# Xylulose

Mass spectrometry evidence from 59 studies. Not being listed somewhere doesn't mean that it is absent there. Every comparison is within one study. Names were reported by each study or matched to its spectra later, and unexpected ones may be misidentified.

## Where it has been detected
blood plasma (Homo sapiens) — 6 studies
blood serum (Homo sapiens) — 5 studies
blood serum (Mus musculus) — 5 studies
liver (Mus musculus) — 4 studies
cultured cells (Escherichia coli) — 2 studies
cerebrospinal fluid (Homo sapiens) — 2 studies
feces (Homo sapiens) — 2 studies
kidney (Mus musculus) — 2 studies
heart (Mus musculus) — 2 studies
cultured cells (Acinetobacter johnsonii) — 1 study
cultured cells (Acinetobacter radioresistens) — 1 study
inflorescence (Arabidopsis thaliana) — 1 study
leaf (Arabidopsis thaliana) — 1 study
root (Arabidopsis thaliana) — 1 study
cultured cells (Auxenochlorella protothecoides) — 1 study
blood plasma (Bos taurus) — 1 study
uterine fluid (Bos taurus) — 1 study
leaf (Brassica nigra) — 1 study
duodenum (Canis lupus familiaris) — 1 study
ileum (Canis lupus familiaris) — 1 study
colon (Canis lupus familiaris) — 1 study
rectum (Canis lupus familiaris) — 1 study
whole body (Drosophila melanogaster) — 1 study
head (Drosophila melanogaster) — 1 study
feces (Felis catus) — 1 study
MDA-MB-468 cells (Homo sapiens) — 1 study
PC-3 cells (Homo sapiens) — 1 study
breast milk (Homo sapiens) — 1 study
liver (Homo sapiens) — 1 study
urine (Homo sapiens) — 1 study
saliva (Homo sapiens) — 1 study
UOK262 cells (Homo sapiens) — 1 study
cerebellum (Homo sapiens) — 1 study
inferior temporal gyrus (Homo sapiens) — 1 study
prostate tumor xenograft (Homo sapiens with Mus musculus) — 1 study
rectal tumor (Homo sapiens) — 1 study
HEK293 cells (Homo sapiens) — 1 study
HEK293T cells (Homo sapiens) — 1 study
hindbrain (Mus musculus) — 1 study
lung (Mus musculus) — 1 study
blood plasma (Mus musculus) — 1 study
bone marrow-derived macrophages (Mus musculus) — 1 study
cecal contents (Mus musculus with Clostridium sporogenes) — 1 study
feces (Mus musculus with Clostridium sporogenes) — 1 study
urine (Mus musculus) — 1 study
skeletal muscle (Mus musculus) — 1 study
fetal brain (Mus musculus) — 1 study
fetal heart (Mus musculus) — 1 study
fetal liver (Mus musculus) — 1 study
placenta (Mus musculus) — 1 study
feces (Mus musculus) — 1 study
feces (Mus musculus with Limosilactobacillus reuteri) — 1 study
whole plant (Oryza sativa) — 1 study
fruit (Phoenix dactylifera) — 1 study
acorn (Quercus ilex) — 1 study
leaf (Quercus ilex) — 1 study
root (Quercus ilex) — 1 study
esophageal epithelium (Rattus norvegicus) — 1 study
cultured cells (Saccharomyces cerevisiae) — 1 study
cultured cells (Salmonella enterica) — 1 study
cultured cells (Staphylococcus aureus) — 1 study
feces (microbial community with Canis lupus familiaris) — 1 study

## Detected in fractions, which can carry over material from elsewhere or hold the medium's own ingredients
cultured cells, culture medium (Acinetobacter johnsonii) — 1 study
cultured cells, culture medium (Acinetobacter radioresistens) — 1 study
cultured cells, culture medium (Bacteroides fragilis with Bacteroides vulgatus with Bacteroides ovatus with Bacteroides dorei with Parabacteroides distasonis with Escherichia coli) — 1 study

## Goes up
blood plasma of adult humans | convalescent COVID-19 with rapidly faded antibodies vs healthy | 2.4× (n=30)
human HEK293T cells | SDHB knockout vs wild type | 2.9× (n=6)
human HEK293T cells | UQCRC1 knockout vs wild type | 2.4× (n=6)
leaves of 4-week-old Brassica nigra plants | Pieris brassicae caterpillar herbivory vs no herbivory | 1.7× (n=10)
human MDA-MB-468 breast cancer cells | homocysteine medium (24 h) vs methionine medium | 1.6× (n=4)

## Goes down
serum of adult male mice | 24 h fasted vs fed, both saline-treated | 1.6× (n=4)
cells of Staphylococcus aureus hVISA strain MM66 | VISA mutant 2 vs parent strain MM66 | quantified only in MM66 parent (n=3)
cells of Staphylococcus aureus hVISA strain MM66 | VISA mutant 3 vs parent strain MM66 | quantified only in MM66 parent (n=3)
feces of healthy adult domestic shorthair cats | clindamycin with placebo (days 26-28) vs baseline | 2.5× (n=8)
feces of healthy adult domestic shorthair cats | clindamycin with synbiotic (days 26-28) vs baseline | 4× (n=8)
uterine fluid of Holstein dairy cows | cows with metritis vs matched cows without metritis, on the day of metritis diagnosis | 2.7× (n=52)